**Asp-Gln**

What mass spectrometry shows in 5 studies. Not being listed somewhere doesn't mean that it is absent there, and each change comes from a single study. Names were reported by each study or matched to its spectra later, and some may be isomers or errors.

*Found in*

cultured cells (Eggerthella lenta) — 1 study
cultured cells (Fusobacterium nucleatum) — 1 study
jejunum lumen (Homo sapiens) — 1 study
intestinal lumen (Homo sapiens) — 1 study
stool (Homo sapiens) — 1 study
urine (Homo sapiens) — 1 study
cecal contents (Mus musculus) — 1 study
cecal contents (Mus musculus with Eggerthella lenta) — 1 study
large intestine contents (Mus musculus) — 1 study
large intestine contents (Mus musculus with Eggerthella lenta) — 1 study
small intestine contents (Mus musculus) — 1 study
small intestine contents (Mus musculus with Eggerthella lenta) — 1 study

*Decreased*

48 h vs 6 h of growth in BHI-R medium [anaerobic liquid cultures of Eggerthella lenta (cells and medium)]: 1.7-fold (n=3)
48 h vs 6 h of growth in CHG-R medium [anaerobic liquid cultures of Eggerthella lenta (cells and medium)]: 1.6-fold (n=3)